Plasma proteins in Lyve-1 knockout versus wild-type C57BL/6 mice

LYVE-1 is a hyaluronan receptor found on liver sinusoidal endothelial cells, lymphatic endothelium and some macrophages, and liver sinusoidal endothelium clears many molecules from the blood. Blood plasma from adult mice lacking Lyve-1 on a C57BL/6 background was compared with plasma from wild-type C57BL/6 mice to see whether losing the receptor alters circulating protein composition. The knockout mice have normal liver architecture but raised plasma hyaluronan.

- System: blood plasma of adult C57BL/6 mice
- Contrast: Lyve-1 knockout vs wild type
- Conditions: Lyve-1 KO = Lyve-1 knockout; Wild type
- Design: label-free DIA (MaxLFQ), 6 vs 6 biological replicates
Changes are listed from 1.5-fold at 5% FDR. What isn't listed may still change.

Of 343 proteins tested, 1 was higher and 2 lower in “Lyve-1 KO” than in “Wild type”.

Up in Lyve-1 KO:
- Ca2 – Carbonic anhydrase 2  1.9x, 6/6 agree, q=0.0006

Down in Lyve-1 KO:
- F13a1 – Coagulation factor XIII A chain  2.1x, 6/6 agree, q=0.0006
- F13b – Coagulation factor XIII B chain  1.9x, 6/6 agree, q=0.0006

Few plasma proteins differ significantly: carbonic anhydrase 2 is higher in knockout plasma, while both the A and B chains of coagulation factor XIII are lower, consistent with the two subunits circulating together as a complex. Carbonic anhydrase 2 is abundant in red blood cells, so differences in haemolysis during blood collection could contribute to its level in plasma.